## Drosophila melanogaster MRG15 NuA4 complex subunit EAF3 homolog

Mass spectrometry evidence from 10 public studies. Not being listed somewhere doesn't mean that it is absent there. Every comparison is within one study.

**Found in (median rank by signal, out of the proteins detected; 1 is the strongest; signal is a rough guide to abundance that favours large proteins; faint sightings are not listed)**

- larva | #2400 of 5000 (1 study)
- prepupa | #3400 of 6900 (1 study)
- head | #3100 of 5300 (3 studies, 760 to 3500)
- S2R+ cells | #2800 of 4200 (1 study)

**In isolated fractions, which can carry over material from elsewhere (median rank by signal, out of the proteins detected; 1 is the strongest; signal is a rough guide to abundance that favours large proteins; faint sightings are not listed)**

- embryo, nuclear matrix | #360 of 1300 (1 study)
- embryo, nucleus | #780 of 3600 (1 study)

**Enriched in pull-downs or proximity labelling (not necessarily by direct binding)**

- H2A.Z-FlagHA pull-down vs control pull-down [anti-FLAG pull-downs from Drosophila melanogaster ovaries]: quantified only in H2A.Z bait (n=3)
- detour:GFP pull-down vs GFP alone [anti-GFP pull-downs from Drosophila S2 cells vs anti-GFP pull-downs from Drosophila S2 cells expressing GFP]: quantified only in detour:GFP (n=3)
- hangover-GFP anti-GFP IP vs untagged control anti-GFP IP [nuclear extracts of Drosophila S2 cells]: quantified only in hangover-GFP IP (n=3)